**TPT1 (Translationally-controlled tumor protein homolog) in Gallus gallus**

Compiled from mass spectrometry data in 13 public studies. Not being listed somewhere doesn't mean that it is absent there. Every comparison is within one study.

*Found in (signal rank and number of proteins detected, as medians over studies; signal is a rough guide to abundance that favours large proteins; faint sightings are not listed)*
* midbrain | #220 of 5800 (1 study)
* DF-1 cells (Gallus gallus with Infectious bursal disease virus) | #170 of 2900 (1 study)
* egg tooth | #120 of 1400 (1 study)
* upper beak epithelium | #140 of 1500 (1 study)
* DF-1 cells | #220 of 2800 (1 study)
* embryonic fibroblasts | #310 of 2300 (1 study)
* bursa of Fabricius (Gallus gallus with Reticuloendotheliosis virus) | #630 of 5600 (1 study)
* brain | #730 of 6300 (1 study)
* breast muscle | #290 of 840 (2 studies, 230 to 340)
* liver | #800 of 3300 (2 studies, 540 to 1100)
* skeletal muscle | #530 of 1000 (1 study)
* DT40 cells | #2200 of 5100 (2 studies, 420 to 4000)

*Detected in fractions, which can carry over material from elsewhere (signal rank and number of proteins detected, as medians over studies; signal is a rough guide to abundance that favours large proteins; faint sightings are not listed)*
* pectoralis major muscle, sarcoplasmic reticulum | #350 of 1700 (1 study)